**copa, Coatomer subunit alpha, Danio rerio [Q6DRK5]**

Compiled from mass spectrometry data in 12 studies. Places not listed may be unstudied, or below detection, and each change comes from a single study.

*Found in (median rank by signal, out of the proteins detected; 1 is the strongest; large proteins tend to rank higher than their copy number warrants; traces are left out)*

- PAC2 cells [no. 290 of 6400 (1 study)]
- gut [no. 160 of 480 (1 study)]
- sperm [no. 510 of 4700 (1 study)]
- larva [no. 470 of 3700 (2 studies, 450 to 480)]
- gastrointestinal tract [no. 360 of 1700 (1 study)]
- atrium [no. 820 of 5300 (1 study)]
- liver [no. 830 of 5200 (1 study)]
- embryo [no. 460 of 1500 (1 study)]
- ventricle [no. 890 of 5000 (1 study)]
- larval trunk [no. 1300 of 5700 (1 study)]
- endothelial cells [no. 1000 of 2000 (1 study)]
- eye [no. 1700 of 2700 (1 study)]